## Guanidine-extracted versus detergent-soluble proteins in human aortic smooth muscle cell engineered vascular tissues (1 to 249 of 1743)

Engineered vascular tissues made from primary human aortic smooth muscle cells in fibrin hydrogels were extracted in two sequential steps. A Triton X-100/SDS buffer first removed soluble proteins, and 4 M guanidine hydrochloride then solubilized the remaining crosslinked, matrix-rich pellet. The comparison pairs the two fractions from tissues of each donor, so it shows how proteins partition between extraction steps, not a biological change.

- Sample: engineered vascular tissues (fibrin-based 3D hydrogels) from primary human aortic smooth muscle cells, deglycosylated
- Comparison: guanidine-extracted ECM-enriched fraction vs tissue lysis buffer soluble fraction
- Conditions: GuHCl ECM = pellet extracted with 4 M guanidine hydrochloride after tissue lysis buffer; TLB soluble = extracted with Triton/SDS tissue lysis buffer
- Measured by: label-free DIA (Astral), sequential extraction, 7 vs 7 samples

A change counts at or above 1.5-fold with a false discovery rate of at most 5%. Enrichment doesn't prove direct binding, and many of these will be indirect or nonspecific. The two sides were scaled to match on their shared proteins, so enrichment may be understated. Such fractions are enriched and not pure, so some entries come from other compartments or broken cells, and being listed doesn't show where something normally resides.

Of 8133 proteins compared, 1743 were enriched.

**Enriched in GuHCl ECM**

| Gene | Accession | Fold change | Consistent replicates |
| --- | --- | --- | --- |
| P62803 | P62803 | 99x | 7/7 |
| HIST2H3D | P84227 | 88x | 7/7 |
| H2AC20/H2AJ | A1A4R1 | 56x | 7/7 |
| H2BC12/H2BC5/H2BC4 | O60814 | 50x | 7/7 |
| H2AX | P16104 | 45x | 7/7 |
| MACROH2A1 | O75367 | 32x | 7/7 |
| H2AZ1/H2AZ2 | P0C0S4 | 30x | 7/7 |
| MACROH2A2 | Q9P0M6 | 29x | 5/5 |
| RPF1 | Q9H9Y2 | 28x | 7/7 |
| TINAGL1 | Q9GZM7 | 26x | 6/6 |
| NUDT15 | Q9NV35 | 26x | 4/4 |
| NSA2 | O95478 | 25x | 7/7 |
| COL11A1 | P12107 | 23x | 7/7 |
| RPF2 | Q9H7B2 | 23x | 7/7 |
| LMNB1 | P20700 | 22x | 7/7 |
| H3-7 | Q5TEC6 | 21x | 5/5 |
| DES | P17661 | 20x | 7/7 |
| LMNB2 | Q03252 | 20x | 7/7 |
| VIM | P08670 | 19x | 7/7 |
| UTP11 | Q9Y3A2 | 19x | 7/7 |
| COL1A1 | P02452 | 19x | 7/7 |
| ZNF326 | Q5BKZ1 | 17x | 7/7 |
| FYTTD1 | Q96QD9 | 17x | 6/6 |
| WDR74 | Q6RFH5 | 17x | 7/7 |
| ZMYND11 | Q15326 | 16x | 6/6 |
| CENPA | P49450 | 16x | 3/3 |
| PPAN | Q9NQ55 | 15x | 7/7 |
| H1-0 | P07305 | 14x | 7/7 |
| COL6A1 | P12109 | 14x | 7/7 |
| KRT18 | P05783 | 14x | 6/6 |
| MYH10 | P35580 | 13x | 7/7 |
| C1QB | P02746 | 13x | 6/6 |
| COL6A2 | P12110 | 13x | 7/7 |
| ZFX | P17010 | 13x | 2/2 |
| DDX54 | Q8TDD1 | 12x | 7/7 |
| ZNF276 | Q8N554 | 12x | 2/2 |
| COL6A3 | P12111 | 12x | 7/7 |
| TGM2 | P21980 | 12x | 7/7 |
| PRPF6 | O94906 | 12x | 7/7 |
| LBP | P18428 | 12x | 7/7 |
| ZBTB38 | Q8NAP3 | 12x | 6/6 |
| CCDC71 | Q8IV32 | 11x | 2/2 |
| KRT7 | P08729 | 11x | 7/7 |
| SENP1 | Q9P0U3 | 11x | 4/4 |
| COL5A2 | P05997 | 11x | 7/7 |
| EZH2 | Q15910 | 11x | 3/3 |
| DDX31 | Q9H8H2 | 11x | 5/5 |
| GNL3 | Q9BVP2 | 11x | 7/7 |
| SPP2 | Q13103 | 11x | 3/3 |
| ODF2 | Q5BJF6 | 10x | 2/2 |
| REXO4 | Q9GZR2 | 10x | 4/4 |
| NEXN | Q0ZGT2 | 10x | 7/7 |
| ZNF574 | Q6ZN55 | 10x | 4/4 |
| NIFK | Q9BYG3 | 10x | 7/7 |
| BMS1 | Q14692 | 10x | 7/7 |
| BAZ1B | Q9UIG0 | 10x | 7/7 |
| ZNF525 | Q8N782 | 10x | 7/7 |
| ZNF512 | Q96ME7 | 10x | 7/7 |
| XPNPEP3 | Q9NQH7 | 10x | 7/7 |
| COL1A2 | P08123 | 9.9x | 7/7 |
| NES | P48681 | 9.8x | 7/7 |
| FBL | P22087 | 9.8x | 7/7 |
| DDX18 | Q9NVP1 | 9.8x | 7/7 |
| DDX50 | Q9BQ39 | 9.7x | 7/7 |
| EMILIN1 | Q9Y6C2 | 9.7x | 7/7 |
| TADA2B | Q86TJ2 | 9.7x | 3/3 |
| HEATR1 | Q9H583 | 9.7x | 7/7 |
| PHC3 | Q8NDX5 | 9.7x | 7/7 |
| EMSY | Q7Z589 | 9.6x | 7/7 |
| HERC5 | Q9UII4 | 9.6x | 2/2 |
| ZRSR2 | Q15696 | 9.6x | 2/2 |
| THOC2 | Q8NI27 | 9.5x | 7/7 |
| DDX56 | Q9NY93 | 9.4x | 7/7 |
| ZNF316 | A6NFI3 | 9.4x | 2/2 |
| GTPBP4 | Q9BZE4 | 9.4x | 7/7 |
| RBM28 | Q9NW13 | 9.4x | 7/7 |
| NEFM | P07197 | 9.3x | 3/3 |
| BANF1 | O75531 | 9.3x | 7/7 |
| BOP1 | Q14137 | 9.3x | 7/7 |
| UTP4 | Q969X6 | 9.3x | 7/7 |
| HMGA2 | P52926 | 9.2x | 7/7 |
| AKIP1 | Q9NQ31 | 9.2x | 2/2 |
| SON | P18583 | 9.1x | 7/7 |
| LAMA3 | Q16787 | 9x | 3/3 |
| CTCF | P49711 | 9x | 7/7 |
| ANGPTL6 | Q8NI99 | 9x | 4/4 |
| ZZZ3 | Q8IYH5 | 8.9x | 3/3 |
| ZFP82 | Q8N141 | 8.9x | 2/2 |
| ZNF687 | Q8N1G0 | 8.8x | 5/5 |
| F13A1 | P00488 | 8.8x | 7/7 |
| C4A | P0C0L4 | 8.7x | 7/7 |
| ZKSCAN8 | Q15776 | 8.7x | 5/5 |
| DDX24 | Q9GZR7 | 8.5x | 7/7 |
| BPTF | Q12830 | 8.5x | 7/7 |
| PON1 | P27169 | 8.4x | 7/7 |
| ZBTB4 | Q9P1Z0 | 8.4x | 7/7 |
| GNL2 | Q13823 | 8.4x | 7/7 |
| NAT10 | Q9H0A0 | 8.3x | 7/7 |
| RSL1D1 | O76021 | 8.3x | 7/7 |
| DNTTIP2 | Q5QJE6 | 8.3x | 7/7 |
| PRPF8 | Q6P2Q9 | 8.2x | 7/7 |
| LMNA | P02545 | 8.2x | 7/7 |
| SETD1B | Q9UPS6 | 8.1x | 7/7 |
| MYH9 | P35579 | 8.1x | 7/7 |
| C1QC | P02747 | 8.1x | 7/7 |
| RRP7A | Q9Y3A4 | 8.1x | 7/7 |
| UTP15 | Q8TED0 | 8x | 7/7 |
| POLR1B | Q9H9Y6 | 8x | 7/7 |
| COL4A1 | P02462 | 8x | 7/7 |
| GTF3C1 | Q12789 | 7.9x | 7/7 |
| COL5A1 | P20908 | 7.9x | 7/7 |
| KMT2D | O14686 | 7.9x | 7/7 |
| PON3 | Q15166 | 7.9x | 7/7 |
| RPL7L1 | Q6DKI1 | 7.9x | 7/7 |
| ZMYND8 | Q9ULU4 | 7.8x | 7/7 |
| CPSF4 | O95639 | 7.6x | 7/7 |
| COL3A1 | P02461 | 7.6x | 7/7 |
| ING1 | Q9UK53 | 7.6x | 5/5 |
| ZBTB1 | Q9Y2K1 | 7.6x | 4/4 |
| HSPG2 | P98160 | 7.5x | 7/7 |
| COL16A1 | Q07092 | 7.4x | 7/7 |
| FTSJ3 | Q8IY81 | 7.4x | 7/7 |
| YEATS2 | Q9ULM3 | 7.4x | 7/7 |
| WDR46 | O15213 | 7.3x | 7/7 |
| SERPINA3 | P01011 | 7.3x | 7/7 |
| DMAP1 | Q9NPF5 | 7.3x | 7/7 |
| KRT8 | P05787 | 7.3x | 6/6 |
| PBRM1 | Q86U86 | 7.2x | 7/7 |
| TTN | Q8WZ42 | 7.2x | 7/7 |
| SETD1A | O15047 | 7.2x | 7/7 |
| Q148I0 | Q148I0 | 7.2x | 7/7 |
| UTP18 | Q9Y5J1 | 7.1x | 7/7 |
| TASOR2 | Q5VWN6 | 7.1x | 5/5 |
| CNTROB | Q8N137 | 7x | 5/5 |
| THSD4 | Q6ZMP0 | 7x | 7/7 |
| H1-5 | P16401 | 6.9x | 7/7 |
| FCF1 | Q32PD0 | 6.9x | 7/7 |
| MCM3AP | O60318 | 6.9x | 4/4 |
| THAP11 | A5PKF5 | 6.9x | 7/7 |
| FAU | P62861 | 6.8x | 7/7 |
| DDX27 | Q96GQ7 | 6.8x | 7/7 |
| GATAD1 | Q8WUU5 | 6.8x | 7/7 |
| MAD1L1 | Q9Y6D9 | 6.8x | 7/7 |
| PRSS23 | O95084 | 6.8x | 7/7 |
| IGLL5 | B9A064 | 6.8x | 7/7 |
| WDR75 | Q8IWA0 | 6.7x | 6/6 |
| NEPRO | Q6NW34 | 6.7x | 7/7 |
| NUMA1 | Q14980 | 6.7x | 7/7 |
| ZNF281 | Q9Y2X9 | 6.7x | 6/6 |
| RBMXL1 | Q96E39 | 6.7x | 7/7 |
| SRPX2 | O60687 | 6.6x | 7/7 |
| LRRC17 | Q8N6Y2 | 6.6x | 7/7 |
| SENP3 | Q9H4L4 | 6.6x | 7/7 |
| ZNF672 | Q499Z4 | 6.5x | 3/3 |
| SMC1A | Q14683 | 6.5x | 7/7 |
| NKRF | A0AAG2UWQ9 | 6.4x | 7/7 |
| ZNF668 | Q96K58 | 6.4x | 6/6 |
| ZNF638 | Q14966 | 6.3x | 7/7 |
| RBMX | P38159 | 6.3x | 7/7 |
| RBM45 | Q8IUH3 | 6.3x | 7/7 |
| COL4A2 | P08572 | 6.2x | 7/7 |
| ZKSCAN1 | P17029 | 6.2x | 7/7 |
| SMARCD3 | Q6STE5 | 6.2x | 7/7 |
| C4B | P0C0L5 | 6.2x | 7/7 |
| SUN1 | O94901 | 6.2x | 7/7 |
| SMARCA2 | P51531 | 6.2x | 7/7 |
| GATAD2B | Q8WXI9 | 6.1x | 7/7 |
| NOL10 | Q9BSC4 | 6.1x | 7/7 |
| TMOD2 | Q9NZR1 | 6.1x | 7/7 |
| HTRA3 | P83110 | 6.1x | 7/7 |
| UTP20 | O75691 | 6.1x | 7/7 |
| RRP8 | O43159 | 6x | 7/7 |
| TFPT | P0C1Z6 | 6x | 5/5 |
| FIP1L1 | Q6UN15 | 6x | 7/7 |
| EPC1 | Q9H2F5 | 6x | 7/7 |
| POLR2A | G3MZY8 | 6x | 7/7 |
| SMARCA1 | P28370 | 6x | 7/7 |
| ZNF292 | O60281 | 6x | 2/2 |
| MBD1 | Q9UIS9 | 5.9x | 7/7 |
| BRIX1 | Q8TDN6 | 5.9x | 7/7 |
| SMARCD2 | Q92925 | 5.9x | 7/7 |
| SMARCB1 | Q12824 | 5.9x | 7/7 |
| NID2 | Q14112 | 5.9x | 7/7 |
| EGFL7 | Q9UHF1 | 5.9x | 3/3 |
| POLR1A | O95602 | 5.8x | 7/7 |
| ZNF532 | Q9HCE3 | 5.8x | 6/6 |
| RBM15 | Q96T37 | 5.8x | 7/7 |
| BMP6 | P22004 | 5.8x | 3/3 |
| POM121 | Q96HA1 | 5.8x | 6/6 |
| FN1 | P02751 | 5.8x | 7/7 |
| DCAF13 | Q9NV06 | 5.7x | 7/7 |
| OTULINL | Q9NUU6 | 5.7x | 4/4 |
| SRCAP | Q6ZRS2 | 5.7x | 5/5 |
| PRKDC | P78527 | 5.7x | 6/7 |
| NOP56 | O00567 | 5.7x | 7/7 |
| APCS | P02743 | 5.7x | 6/6 |
| CENPC | Q03188 | 5.6x | 7/7 |
| CHERP | Q8IWX8 | 5.6x | 7/7 |
| KHDRBS1 | Q07666 | 5.6x | 7/7 |
| PRG2 | P13727 | 5.6x | 5/5 |
| NOL6 | Q9H6R4 | 5.6x | 7/7 |
| MTA1 | Q13330 | 5.6x | 7/7 |
| SUGP2 | Q8IX01 | 5.5x | 7/7 |
| MYO18A | Q92614 | 5.5x | 7/7 |
| CBX6 | O95503 | 5.5x | 6/6 |
| HIRA | P54198 | 5.5x | 2/2 |
| CCDC71L | Q8N9Z2 | 5.5x | 7/7 |
| AKAP17A | Q02040 | 5.5x | 7/7 |
| GTF3C3 | Q9Y5Q9 | 5.5x | 7/7 |
| BLTP1 | Q2LD37 | 5.5x | 7/7 |
| TSPYL2 | Q9H2G4 | 5.5x | 4/4 |
| VWF | P04275 | 5.5x | 7/7 |
| SPRYD3 | Q8NCJ5 | 5.4x | 7/7 |
| TRPS1 | Q9UHF7 | 5.4x | 6/6 |
| VIRMA | Q69YN4 | 5.4x | 7/7 |
| COLEC10 | Q9Y6Z7 | 5.4x | 7/7 |
| RUNX1 | Q01196 | 5.4x | 7/7 |
| MIDEAS | Q6PJG2 | 5.4x | 7/7 |
| EMILIN2 | Q9BXX0 | 5.4x | 6/6 |
| MGP | P08493 | 5.4x | 7/7 |
| SMARCC2 | Q8TAQ2 | 5.4x | 7/7 |

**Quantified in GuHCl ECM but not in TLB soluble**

| Gene name | Accession | Replicates detected |
| --- | --- | --- |
| PDCD11 | Q14690 | 7/7 |
| ZNF446 | Q9NWS9 | 7/7 |
| ZBTB20 | Q9HC78 | 7/7 |
| MSANTD4 | Q8NCY6 | 7/7 |
| ZMYM2 | Q9UBW7 | 7/7 |
| ZNF770 | Q6IQ21 | 7/7 |
| ZNF462 | Q96JM2 | 7/7 |
| KANSL2 | Q9H9L4 | 7/7 |
| CEP57 | Q86XR8 | 7/7 |
| ZBTB45 | Q96K62 | 7/7 |
| ZNF417 | Q8TAU3 | 7/7 |
| ZBTB2 | Q8N680 | 7/7 |
| FGF5 | P12034 | 6/7 |
| ZNF597 | Q96LX8 | 7/7 |
| ZNF563 | Q8TA94 | 7/7 |
| ZNF407 | Q9C0G0 | 7/7 |
| ZNF189 | O75820 | 7/7 |
| ZNF445 | P59923 | 7/7 |
| ZNF7 | P17097 | 7/7 |
| ZNF8 | P17098 | 7/7 |
| H2AC21 | Q8IUE6 | 7/7 |
| ZFP90 | Q8TF47 | 7/7 |
| ZNF25 | P17030 | 6/7 |
| PHF11 | Q9UIL8 | 7/7 |
| ZNF562 | Q6V9R5 | 6/7 |
| ZXDC | Q2QGD7 | 7/7 |
| ZNF845 | Q96IR2 | 6/7 |
| GDF11 | O95390 | 7/7 |

Core and variant histones, nuclear lamins, the intermediate filament proteins vimentin and desmin, and collagens I and XI are strongly enriched in the guanidine fraction. Ribosome biogenesis factors also move into it, while lysosomal proteins tend to stay in the soluble extract. The guanidine step therefore captures chromatin and cytoskeletal residue along with the crosslinked matrix.